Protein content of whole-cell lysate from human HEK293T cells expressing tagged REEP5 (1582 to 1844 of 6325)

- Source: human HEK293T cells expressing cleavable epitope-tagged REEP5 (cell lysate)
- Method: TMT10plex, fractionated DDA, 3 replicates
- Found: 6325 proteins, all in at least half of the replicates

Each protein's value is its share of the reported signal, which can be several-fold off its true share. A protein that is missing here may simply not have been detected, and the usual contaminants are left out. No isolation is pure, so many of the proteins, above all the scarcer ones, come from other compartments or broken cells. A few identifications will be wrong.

| rank | gene | protein name | abundance (ppm) |
| --- | --- | --- | --- |
| 1582 | UBE2M | NEDD8-conjugating enzyme Ubc12 | 120 |
| 1583 | STK24 | Serine/threonine-protein kinase 24 | 120 |
| 1584 | FAM98A | Protein FAM98A | 120 |
| 1585 | GTPBP6 | Putative GTP-binding protein 6 | 120 |
| 1586 | SEC16A | Protein transport protein Sec16A | 120 |
| 1587 | SLIRP | SRA stem-loop-interacting RNA-binding protein, mitochondrial | 120 |
| 1588 | FKBP2 | Peptidyl-prolyl cis-trans isomerase FKBP2 | 120 |
| 1589 | RPS12 | Small ribosomal subunit protein eS12 | 120 |
| 1590 | RPS17 | Small ribosomal subunit protein eS17 | 120 |
| 1591 | GATB | Glutamyl-tRNA(Gln) amidotransferase subunit B, mitochondrial | 120 |
| 1592 | ANKHD1 | Ankyrin repeat and KH domain-containing protein 1 | 120 |
| 1593 | PPM1A | Protein phosphatase 1A | 120 |
| 1594 | CHP1 | Calcineurin B homologous protein 1 | 120 |
| 1595 | FKBP10 | Peptidyl-prolyl cis-trans isomerase FKBP10 | 120 |
| 1596 | SRPK2 | SRSF protein kinase 2 | 120 |
| 1597 | CLNS1A | Methylosome subunit pICln | 120 |
| 1598 | SPART | Spartin | 120 |
| 1599 | PIP4K2C | Phosphatidylinositol 5-phosphate 4-kinase type-2 gamma | 120 |
| 1600 | UGDH | UDP-glucose 6-dehydrogenase | 120 |
| 1601 | IPO11 | Importin-11 | 120 |
| 1602 | PRR14L | Protein PRR14L | 120 |
| 1603 | MAPK3 | Mitogen-activated protein kinase 3 | 120 |
| 1604 | CPT2 | Carnitine O-palmitoyltransferase 2, mitochondrial | 120 |
| 1605 | ATXN2 | Ataxin-2 | 120 |
| 1606 | FERMT2 | Fermitin family homolog 2 | 110 |
| 1607 | H2BC20P | Putative histone H2B type 2-C | 110 |
| 1608 | CD2BP2 | CD2 antigen cytoplasmic tail-binding protein 2 | 110 |
| 1609 | RPL34 | Large ribosomal subunit protein eL34 | 110 |
| 1610 | BTAF1 | TATA-binding protein-associated factor 172 | 110 |
| 1611 | KIF3A | Kinesin-like protein KIF3A | 110 |
| 1612 | FKBP5 | Peptidyl-prolyl cis-trans isomerase FKBP5 | 110 |
| 1613 | BOP1 | Ribosome biogenesis protein BOP1 | 110 |
| 1614 | DFFA | DNA fragmentation factor subunit alpha | 110 |
| 1615 | SFXN1 | Sideroflexin-1 | 110 |
| 1616 | HNRNPDL | Heterogeneous nuclear ribonucleoprotein D-like | 110 |
| 1617 | CFDP1 | Craniofacial development protein 1 | 110 |
| 1618 | CDK5RAP3 | CDK5 regulatory subunit-associated protein 3 | 110 |
| 1619 | GOLGA2 | Golgin subfamily A member 2 | 110 |
| 1620 | CEBPZ | CCAAT/enhancer-binding protein zeta | 110 |
| 1621 | HSDL2 | Hydroxysteroid dehydrogenase-like protein 2 | 110 |
| 1622 | PALS2 | Protein PALS2 | 110 |
| 1623 | DDX10 | Probable ATP-dependent RNA helicase DDX10 | 110 |
| 1624 | PPIG | Peptidyl-prolyl cis-trans isomerase G | 110 |
| 1625 | PLS1 | Plastin-1 | 110 |
| 1626 | FLOT2 | Flotillin-2 | 110 |
| 1627 | DSG2 | Desmoglein-2 | 110 |
| 1628 | MRPS15 | Small ribosomal subunit protein uS15m | 110 |
| 1629 | HRAS | GTPase HRas | 110 |
| 1630 | PRMT3 | Protein arginine N-methyltransferase 3 | 110 |
| 1631 | EEF1E1 | Eukaryotic translation elongation factor 1 epsilon-1 | 110 |
| 1632 | HNRNPLL | Heterogeneous nuclear ribonucleoprotein L-like | 110 |
| 1633 | PUM2 | Pumilio homolog 2 | 110 |
| 1634 | KPNA5 | Importin subunit alpha-6 | 110 |
| 1635 | PELP1 | Proline-, glutamic acid- and leucine-rich protein 1 | 110 |
| 1636 | MRTFA | Myocardin-related transcription factor A | 110 |
| 1637 | HLTF | Helicase-like transcription factor | 110 |
| 1638 | JMJD6 | Bifunctional arginine demethylase and lysyl-hydroxylase JMJD6 | 110 |
| 1639 | PPP4R2 | Serine/threonine-protein phosphatase 4 regulatory subunit 2 | 110 |
| 1640 | RAB15 | Ras-related protein Rab-15 | 110 |
| 1641 | GSTK1 | Glutathione S-transferase kappa 1 | 110 |
| 1642 | TJP1 | Tight junction protein 1 | 110 |
| 1643 | TCAF1 | TRPM8 channel-associated factor 1 | 110 |
| 1644 | PPHLN1 | Periphilin-1 | 110 |
| 1645 | GTPBP1 | GTP-binding protein 1 | 110 |
| 1646 | BCR | Breakpoint cluster region protein | 110 |
| 1647 | PPP3CB | Serine/threonine-protein phosphatase 2B catalytic subunit beta isoform | 110 |
| 1648 | POM121 | Nuclear envelope pore membrane protein POM 121 | 110 |
| 1649 | NUCB1 | Nucleobindin-1 | 110 |
| 1650 | MAPK8 | Mitogen-activated protein kinase 8 | 110 |
| 1651 | LAMB1 | Laminin subunit beta-1 | 110 |
| 1652 | COX6C | Cytochrome c oxidase subunit 6C | 110 |
| 1653 | CHD1 | Chromodomain-helicase-DNA-binding protein 1 | 110 |
| 1654 | WDR48 | WD repeat-containing protein 48 | 110 |
| 1655 | ACAA2 | 3-ketoacyl-CoA thiolase, mitochondrial | 110 |
| 1656 | ZNF24 | Zinc finger protein 24 | 110 |
| 1657 | IQGAP3 | Ras GTPase-activating-like protein IQGAP3 | 110 |
| 1658 | UCHL5 | Ubiquitin carboxyl-terminal hydrolase isozyme L5 | 110 |
| 1659 | UBE2I | SUMO-conjugating enzyme UBC9 | 110 |
| 1660 | HINT1 | Adenosine 5'-monophosphoramidase HINT1 | 110 |
| 1661 | WASHC2A | WASH complex subunit 2A | 110 |
| 1662 | SOD1 | Superoxide dismutase [Cu-Zn] | 110 |
| 1663 | RAB18 | Ras-related protein Rab-18 | 110 |
| 1664 | THOC7 | THO complex subunit 7 | 110 |
| 1665 | MRTFB | Myocardin-related transcription factor B | 110 |
| 1666 | LRRC40 | Leucine-rich repeat-containing protein 40 | 110 |
| 1667 | TSG101 | Tumor susceptibility gene 101 protein | 110 |
| 1668 | TBC1D4 | TBC1 domain family member 4 | 110 |
| 1669 | BRD2 | Bromodomain-containing protein 2 | 110 |
| 1670 | EXOC7 | Exocyst complex component 7 | 110 |
| 1671 | POM121C | Nuclear envelope pore membrane protein POM 121C | 110 |
| 1672 | DCUN1D5 | DCN1-like protein 5 | 110 |
| 1673 | PRKACB | cAMP-dependent protein kinase catalytic subunit beta | 110 |
| 1674 | AP1M1 | AP-1 complex subunit mu-1 | 110 |
| 1675 | USP47 | Ubiquitin carboxyl-terminal hydrolase 47 | 110 |
| 1676 | GSR | Glutathione reductase, mitochondrial | 110 |
| 1677 | NUDT21 | Cleavage and polyadenylation specificity factor subunit 5 | 110 |
| 1678 | SURF6 | Surfeit locus protein 6 | 110 |
| 1679 | CHD2 | Chromodomain-helicase-DNA-binding protein 2 | 110 |
| 1680 | NOL11 | Nucleolar protein 11 | 110 |
| 1681 | KLC4 | Kinesin light chain 4 | 110 |
| 1682 | PRRC2A | Protein PRRC2A | 110 |
| 1683 | RAD23A | UV excision repair protein RAD23 homolog A | 110 |
| 1684 | LSM3 | U6 snRNA-associated Sm-like protein LSm3 | 110 |
| 1685 | EIF4E | Eukaryotic translation initiation factor 4E | 110 |
| 1686 | COPS8 | COP9 signalosome complex subunit 8 | 110 |
| 1687 | NMT1 | Glycylpeptide N-tetradecanoyltransferase 1 | 110 |
| 1688 | IQGAP2 | Ras GTPase-activating-like protein IQGAP2 | 110 |
| 1689 | CYB5R3 | NADH-cytochrome b5 reductase 3 | 110 |
| 1690 | PSMB6 | Proteasome subunit beta type-6 | 110 |
| 1691 | RBBP6 | E3 ubiquitin-protein ligase RBBP6 | 110 |
| 1692 | PDLIM5 | PDZ and LIM domain protein 5 | 110 |
| 1693 | GTF3C2 | General transcription factor 3C polypeptide 2 | 110 |
| 1694 | ECI1 | Enoyl-CoA delta isomerase 1, mitochondrial | 110 |
| 1695 | EFL1 | Elongation factor-like GTPase 1 | 110 |
| 1696 | ZMYM4 | Zinc finger MYM-type protein 4 | 110 |
| 1697 | REXO4 | RNA exonuclease 4 | 110 |
| 1698 | REXO2 | Oligoribonuclease, mitochondrial | 110 |
| 1699 | CDC34 | Ubiquitin-conjugating enzyme E2 R1 | 110 |
| 1700 | NCSTN | Nicastrin | 110 |
| 1701 | KNL1 | Outer kinetochore KNL1 complex subunit KNL1 | 110 |
| 1702 | POGLUT3 | Protein O-glucosyltransferase 3 | 110 |
| 1703 | SCFD1 | Sec1 family domain-containing protein 1 | 110 |
| 1704 | EFHD2 | EF-hand domain-containing protein D2 | 110 |
| 1705 | LARP1B | La-related protein 1B | 110 |
| 1706 | H1-10 | Histone H1.10 | 110 |
| 1707 | ADD2 | Beta-adducin | 110 |
| 1708 | CUX1 | Homeobox protein cut-like 1 | 110 |
| 1709 | TXNL1 | Thioredoxin-like protein 1 | 110 |
| 1710 | PTPN2 | Tyrosine-protein phosphatase non-receptor type 2 | 110 |
| 1711 | AFG2A | ATPase family gene 2 protein homolog A | 100 |
| 1712 | TRIP10 | Cdc42-interacting protein 4 | 100 |
| 1713 | PHF3 | PHD finger protein 3 | 100 |
| 1714 | PPME1 | Protein phosphatase methylesterase 1 | 100 |
| 1715 | SEC24C | Protein transport protein Sec24C | 100 |
| 1716 | MRPL2 | Large ribosomal subunit protein uL2m | 100 |
| 1717 | MAPK1 | Mitogen-activated protein kinase 1 | 100 |
| 1718 | ANKFY1 | Rabankyrin-5 | 100 |
| 1719 | ZFYVE16 | Zinc finger FYVE domain-containing protein 16 | 100 |
| 1720 | UQCRC2 | Cytochrome b-c1 complex subunit 2, mitochondrial | 100 |
| 1721 | PAK2 | Serine/threonine-protein kinase PAK 2 | 100 |
| 1722 | OGFOD1 | Prolyl 3-hydroxylase OGFOD1 | 100 |
| 1723 | MAGED1 | Melanoma-associated antigen D1 | 100 |
| 1724 | EIF6 | Eukaryotic translation initiation factor 6 | 100 |
| 1725 | NXF1 | Nuclear RNA export factor 1 | 100 |
| 1726 | DDX41 | Probable ATP-dependent RNA helicase DDX41 | 100 |
| 1727 | KIN | DNA/RNA-binding protein KIN17 | 100 |
| 1728 | AK4 | Adenylate kinase 4, mitochondrial | 100 |
| 1729 | LRRFIP2 | Leucine-rich repeat flightless-interacting protein 2 | 100 |
| 1730 | FAHD2A | Oxaloacetate tautomerase FAHD2A, mitochondrial | 100 |
| 1731 | PRPF39 | Pre-mRNA-processing factor 39 | 100 |
| 1732 | MRPL15 | Large ribosomal subunit protein uL15m | 100 |
| 1733 | PGRMC2 | Membrane-associated progesterone receptor component 2 | 100 |
| 1734 | PCF11 | Pre-mRNA cleavage complex 2 protein Pcf11 | 100 |
| 1735 | PPIE | Peptidyl-prolyl cis-trans isomerase E | 100 |
| 1736 | MORC2 | ATPase MORC2 | 100 |
| 1737 | RALY | RNA-binding protein Raly | 100 |
| 1738 | USE1 | Vesicle transport protein USE1 | 100 |
| 1739 | PCID2 | PCI domain-containing protein 2 | 100 |
| 1740 | PANK4 | 4'-phosphopantetheine phosphatase | 100 |
| 1741 | DNM1 | Dynamin-1 | 100 |
| 1742 | ARGLU1 | Arginine and glutamate-rich protein 1 | 100 |
| 1743 | TEX10 | Testis-expressed protein 10 | 100 |
| 1744 | PREPL | Prolyl endopeptidase-like | 100 |
| 1745 | NCKAP1 | Nck-associated protein 1 | 100 |
| 1746 | ABCB10 | ATP-binding cassette sub-family B member 10, mitochondrial | 100 |
| 1747 | YME1L1 | ATP-dependent zinc metalloprotease YME1L1 | 100 |
| 1748 | DNM3 | Dynamin-3 | 100 |
| 1749 | HERC5 | E3 ISG15--protein ligase HERC5 | 100 |
| 1750 | YTHDC2 | 3'-5' RNA helicase YTHDC2 | 100 |
| 1751 | MTA3 | Metastasis-associated protein MTA3 | 100 |
| 1752 | FASTKD2 | FAST kinase domain-containing protein 2, mitochondrial | 100 |
| 1753 | DHCR24 | Delta(24)-sterol reductase | 100 |
| 1754 | SHTN1 | Shootin-1 | 100 |
| 1755 | BTF3 | Transcription factor BTF3 | 100 |
| 1756 | PSMB2 | Proteasome subunit beta type-2 | 100 |
| 1757 | POLR1D | DNA-directed RNA polymerases I and III subunit RPAC2 | 100 |
| 1758 | CDC42 | Cell division control protein 42 homolog | 100 |
| 1759 | DHX40 | Probable ATP-dependent RNA helicase DHX40 | 100 |
| 1760 | MPHOSPH6 | M-phase phosphoprotein 6 | 100 |
| 1761 | ODR4 | Protein odr-4 homolog | 100 |
| 1762 | ARL2BP | ADP-ribosylation factor-like protein 2-binding protein | 100 |
| 1763 | SIX5 | Homeobox protein SIX5 | 100 |
| 1764 | UBE3C | Ubiquitin-protein ligase E3C | 100 |
| 1765 | TSPAN3 | Tetraspanin-3 | 100 |
| 1766 | GRIPAP1 | GRIP1-associated protein 1 | 100 |
| 1767 | CPD | Carboxypeptidase D | 100 |
| 1768 | MTERF4 | Transcription termination factor 4, mitochondrial | 100 |
| 1769 | OXA1L | Mitochondrial inner membrane protein OXA1L | 100 |
| 1770 | ECH1 | Delta(3,5)-Delta(2,4)-dienoyl-CoA isomerase, mitochondrial | 100 |
| 1771 | STX4 | Syntaxin-4 | 99 |
| 1772 | CDC42BPB | Serine/threonine-protein kinase MRCK beta | 99 |
| 1773 | TOR1AIP1 | Torsin-1A-interacting protein 1 | 99 |
| 1774 | HSPA14 | Heat shock 70 kDa protein 14 | 99 |
| 1775 | GABARAPL2 | Gamma-aminobutyric acid receptor-associated protein-like 2 | 99 |
| 1776 | RBM3 | RNA-binding protein 3 | 99 |
| 1777 | MPRIP | Myosin phosphatase Rho-interacting protein | 99 |
| 1778 | RAB39B | Ras-related protein Rab-39B | 99 |
| 1779 | UBE3A | Ubiquitin-protein ligase E3A | 99 |
| 1780 | NUCB2 | Nucleobindin-2 | 99 |
| 1781 | PRXL2A | Peroxiredoxin-like 2A | 99 |
| 1782 | HEATR3 | HEAT repeat-containing protein 3 | 99 |
| 1783 | STX10 | Syntaxin-10 | 99 |
| 1784 | KDM1A | Lysine-specific histone demethylase 1A | 99 |
| 1785 | KIF2C | Kinesin-like protein KIF2C | 99 |
| 1786 | BRD4 | Bromodomain-containing protein 4 | 98 |
| 1787 | SLC25A24 | Mitochondrial adenyl nucleotide antiporter SLC25A24 | 98 |
| 1788 | ERH | Enhancer of rudimentary homolog | 98 |
| 1789 | CERS2 | Ceramide synthase 2 | 98 |
| 1790 | BIRC6 | Dual E2 ubiquitin-conjugating enzyme/E3 ubiquitin-protein ligase BIRC6 | 98 |
| 1791 | TOMM40 | Mitochondrial import receptor subunit TOM40 homolog | 98 |
| 1792 | TUBG1 | Tubulin gamma-1 chain | 98 |
| 1793 | GMNN | Geminin | 98 |
| 1794 | ARFIP1 | Arfaptin-1 | 98 |
| 1795 | XAB2 | Pre-mRNA-splicing factor SYF1 | 98 |
| 1796 | PPP1R7 | Protein phosphatase 1 regulatory subunit 7 | 98 |
| 1797 | NFU1 | NFU1 iron-sulfur cluster scaffold homolog, mitochondrial | 97 |
| 1798 | CHEK2 | Serine/threonine-protein kinase Chk2 | 97 |
| 1799 | EPS15 | Epidermal growth factor receptor substrate 15 | 97 |
| 1800 | SUPV3L1 | ATP-dependent RNA helicase SUPV3L1, mitochondrial | 97 |
| 1801 | STK10 | Serine/threonine-protein kinase 10 | 97 |
| 1802 | SRI | Sorcin | 97 |
| 1803 | SMARCB1 | SWI/SNF-related matrix-associated actin-dependent regulator of chromatin subfamily B member 1 | 97 |
| 1804 | NDC1 | Nucleoporin NDC1 | 97 |
| 1805 | SARNP | SAP domain-containing ribonucleoprotein | 97 |
| 1806 | UXS1 | UDP-glucuronic acid decarboxylase 1 | 97 |
| 1807 | MAPRE2 | Microtubule-associated protein RP/EB family member 2 | 96 |
| 1808 | SMARCAD1 | SWI/SNF-related matrix-associated actin-dependent regulator of chromatin subfamily A containing DEAD/H box 1 | 96 |
| 1809 | SYNJ2BP | Synaptojanin-2-binding protein | 96 |
| 1810 | ANKLE2 | Ankyrin repeat and LEM domain-containing protein 2 | 96 |
| 1811 | PCYT1A | Choline-phosphate cytidylyltransferase A | 96 |
| 1812 | EIF2B4 | Translation initiation factor eIF2B subunit delta | 96 |
| 1813 | SCO2 | Protein SCO2 homolog, mitochondrial | 96 |
| 1814 | GINS1 | DNA replication complex GINS protein PSF1 | 96 |
| 1815 | SGO2 | Shugoshin 2 | 96 |
| 1816 | HSPBP1 | Hsp70-binding protein 1 | 96 |
| 1817 | ARIH1 | E3 ubiquitin-protein ligase ARIH1 | 95 |
| 1818 | SLC39A10 | Zinc transporter ZIP10 | 95 |
| 1819 | AHCTF1 | Protein ELYS | 95 |
| 1820 | MED23 | Mediator of RNA polymerase II transcription subunit 23 | 95 |
| 1821 | BNIP1 | Vesicle transport protein SEC20 | 95 |
| 1822 | TTC13 | Tetratricopeptide repeat protein 13 | 95 |
| 1823 | SEL1L | Protein sel-1 homolog 1 | 95 |
| 1824 | RAI14 | Ankycorbin | 95 |
| 1825 | MRPL37 | Large ribosomal subunit protein mL37 | 95 |
| 1826 | DHX8 | ATP-dependent RNA helicase DHX8 | 95 |
| 1827 | WASHC2C | WASH complex subunit 2C | 95 |
| 1828 | BPNT2 | Golgi-resident adenosine 3',5'-bisphosphate 3'-phosphatase | 94 |
| 1829 | LIN7C | Protein lin-7 homolog C | 94 |
| 1830 | XPO7 | Exportin-7 | 94 |
| 1831 | PIK3R4 | Phosphoinositide 3-kinase regulatory subunit 4 | 94 |
| 1832 | NOB1 | RNA-binding protein NOB1 | 94 |
| 1833 | PTK7 | Inactive tyrosine-protein kinase 7 | 94 |
| 1834 | SPATS2 | Spermatogenesis-associated serine-rich protein 2 | 94 |
| 1835 | PPIC | Peptidyl-prolyl cis-trans isomerase C | 94 |
| 1836 | NDUFS8 | NADH dehydrogenase [ubiquinone] iron-sulfur protein 8, mitochondrial | 94 |
| 1837 | GRWD1 | Glutamate-rich WD repeat-containing protein 1 | 93 |
| 1838 | LIG3 | DNA ligase 3 | 93 |
| 1839 | DNAJC5 | DnaJ homolog subfamily C member 5 | 93 |
| 1840 | GIGYF2 | GRB10-interacting GYF protein 2 | 93 |
| 1841 | CCDC9 | Coiled-coil domain-containing protein 9 | 93 |
| 1842 | ZNF598 | E3 ubiquitin-protein ligase ZNF598 | 93 |
| 1843 | GRHPR | Glyoxylate reductase/hydroxypyruvate reductase | 93 |
| 1844 | NES | Nestin | 93 |